**prpE, Bis(5'-nucleosyl)-tetraphosphatase PrpE [asymmetrical] in Bacillus subtilis**

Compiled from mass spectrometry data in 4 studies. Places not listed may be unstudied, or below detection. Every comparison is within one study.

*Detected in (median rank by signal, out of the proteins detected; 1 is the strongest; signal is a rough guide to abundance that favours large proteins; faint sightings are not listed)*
- spores and germinating cells | no. 480 of 1500 (1 study)
- spores | no. 670 of 1300 (1 study)
- pellicle biofilm | no. 1700 of 2500 (1 study)

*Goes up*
- 30 min at 54 °C vs before heat shock, wild type — Bacillus subtilis cultures grown in LB medium at 37 °C — quantified only in WT 30 min (n=3)
- 60 min at 54 °C vs before heat shock, wild type — Bacillus subtilis cultures grown in LB medium at 37 °C — quantified only in WT 60 min (n=3)
- ymcA deletion vs wild type, before heat shock — Bacillus subtilis cultures grown in LB medium at 37 °C — quantified only in ymcA 0 min (n=3)
- 20 h vs 8 h of biofilm growth — pellicle biofilm of Bacillus subtilis NCIB 3610 — 2.5-fold (n=3)
- 32 h vs 8 h of biofilm growth — pellicle biofilm of Bacillus subtilis NCIB 3610 — 3.1-fold (n=3)